== pyc, Pyruvate carboxylase in Bacillus subtilis ==

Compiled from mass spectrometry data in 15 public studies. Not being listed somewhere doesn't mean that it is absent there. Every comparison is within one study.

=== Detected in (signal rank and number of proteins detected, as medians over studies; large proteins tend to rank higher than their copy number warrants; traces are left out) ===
• pellicle biofilm	#31 of 2500 (1 study)
• cultured cells	#83 of 1600 (9 studies, middle half 35 to 240)
• spores	#170 of 1500 (2 studies, 23 to 310)
• spores and germinating cells	#170 of 1500 (1 study)

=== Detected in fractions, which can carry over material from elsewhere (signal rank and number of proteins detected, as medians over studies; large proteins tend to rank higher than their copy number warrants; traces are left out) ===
• cultured cells, cytosol	#150 of 930 (2 studies, 78 to 220)
• cultured cells, soluble fraction	#340 of 1700 (1 study)

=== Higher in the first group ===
• 60 min at 54 °C vs before heat shock, wild type, in Bacillus subtilis cultures grown in LB medium at 37 °C: 1.7x (n=3)